TG 20:4_36:3

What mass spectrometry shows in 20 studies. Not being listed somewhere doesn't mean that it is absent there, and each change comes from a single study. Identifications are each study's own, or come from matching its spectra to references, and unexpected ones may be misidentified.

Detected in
- blood plasma (Homo sapiens); 4 studies
- liver (Mus musculus); 2 studies
- blood plasma (Mus musculus); 2 studies
- blood serum (Homo sapiens); 1 study
- umbilical cord blood plasma (Homo sapiens); 1 study
- MCF-7 cells (Homo sapiens); 1 study
- feces (Homo sapiens); 1 study
- A549 cells (Homo sapiens); 1 study
- T3M4 cells (Homo sapiens); 1 study
- liver tumor (Mus musculus); 1 study
- brain (Mus musculus); 1 study
- cortex (Mus musculus); 1 study
- white adipose tissue (Myotis lucifugus); 1 study
- liver (Rattus norvegicus); 1 study

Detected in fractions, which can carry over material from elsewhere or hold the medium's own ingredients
- SH-SY5Y cells, endolysosomes (Homo sapiens); 1 study

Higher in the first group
- human A549 lung cancer cells with doxycycline-inducible NRF2 shRNA and rescue construct; doxycycline vs no doxycycline, luciferase construct: 1.8x (n=4)
- plasma of mice bearing A375 human melanoma xenografts; long-chain triglyceride ketogenic diet vs control diet: 2.5x (n=11)
- plasma of mice bearing A375 human melanoma xenografts; LCT-MCT ketogenic diet vs control diet: 2.5x (n=10)
- plasma of mice bearing WM3000 human melanoma xenografts; long-chain triglyceride ketogenic diet vs control diet: 4.9x (n=12)
- plasma of mice bearing WM3000 human melanoma xenografts; LCT-MCT ketogenic diet vs control diet: 6.1x (n=12); this study has 2 more such comparisons
- blood plasma of adult male FVB/NJ mice; streptozotocin-induced diabetes (16 weeks) vs non-diabetic vehicle: 2.2x (n=6)
- bone marrow-derived macrophages from male C57BL/6J mice; TLR2 ligand (48 h) vs no ligand, both preloaded with acetylated LDL: 1.8x (n=4)
- bone marrow-derived macrophages from male C57BL/6J mice; TLR3 ligand (48 h) vs no ligand, both preloaded with acetylated LDL: 8.3x (n=4)
- bone marrow-derived macrophages from male C57BL/6J mice; TLR4 ligand (48 h) vs no ligand, both preloaded with acetylated LDL: 19x (n=4)
- bone marrow-derived macrophages from male C57BL/6J mice; TLR7 ligand (48 h) vs no ligand, both preloaded with acetylated LDL: 13x (n=4)
- bone marrow-derived macrophages from male C57BL/6J mice; TLR9 ligand (48 h) vs no ligand, both preloaded with acetylated LDL: 2.2x (n=4)
- bone marrow-derived macrophages differentiated in culture from C57BL/6J mice; TLR3 ligand (48 h) vs untreated: 13x (n=4)
- bone marrow-derived macrophages differentiated in culture from C57BL/6J mice; TLR4 ligand (48 h) vs untreated: 2.6x (n=4)
- liver of adult male C57BL/6N mice; high fat diet vs control diet, both PBS injected: 4.8x (n=4)
- human MCF-7 breast cancer cells; giredestrant (1 nM, 7 days) vs DMSO: 4.1x (n=4)
- human MCF-7 breast cancer cells; palbociclib (200 nM, 7 days) vs DMSO: 2.6x (n=4)
- human MCF-7 breast cancer cells; giredestrant plus palbociclib (7 days) vs DMSO: 15x (n=4)
- human T-47D breast cancer cells; giredestrant (1 nM, 7 days) vs DMSO: 1.7x (n=4)
- human T-47D breast cancer cells; giredestrant plus palbociclib (7 days) vs DMSO: 2.5x (n=4)